== Xenopus tropicalis enoyl-CoA hydratase (hadha) [A0A6I8Q5H6] ==

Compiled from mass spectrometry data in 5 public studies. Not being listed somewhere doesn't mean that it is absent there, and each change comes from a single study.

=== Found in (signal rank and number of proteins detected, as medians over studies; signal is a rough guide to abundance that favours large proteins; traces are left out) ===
• embryo — no. 26 of 1900 (1 study)
• toe tip with claw — no. 280 of 2100 (1 study)
• toe tip — no. 380 of 2300 (1 study)
• stratum corneum — no. 160 of 290 (1 study)
• back skin — no. 480 of 2100 (1 study)

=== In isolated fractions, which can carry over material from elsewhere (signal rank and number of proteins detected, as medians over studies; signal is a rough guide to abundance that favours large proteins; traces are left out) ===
• skin, stratum corneum — no. 140 of 1200 (1 study)

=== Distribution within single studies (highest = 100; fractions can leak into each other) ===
• toe tip with claw 100, toe tip 52, back skin 43

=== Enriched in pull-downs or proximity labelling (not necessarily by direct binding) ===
• HA-E2f1 pull-down vs control pull-down, in anti-HA immunoprecipitates from stage 8 Xenopus tropicalis embryos: 3-fold (n=2)

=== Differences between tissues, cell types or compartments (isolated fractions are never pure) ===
• clawed inner toe tips vs back skin, in Xenopus tropicalis: 2.3-fold higher (n=3)